ZP domain-containing protein (TGFBR3), Gallus gallus

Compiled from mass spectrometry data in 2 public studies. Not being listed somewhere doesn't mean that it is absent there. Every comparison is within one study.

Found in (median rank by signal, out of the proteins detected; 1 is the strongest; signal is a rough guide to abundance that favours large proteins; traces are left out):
• blood plasma  rank 200 of 660 (1 study)

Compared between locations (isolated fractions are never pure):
• Gallus gallus embryo cells | migrasomes (collagen) vs cell body | 3.2-fold higher (n=3)
• Gallus gallus embryo cells | migrasomes (trypsin) vs cell body | 2.7-fold higher (n=2)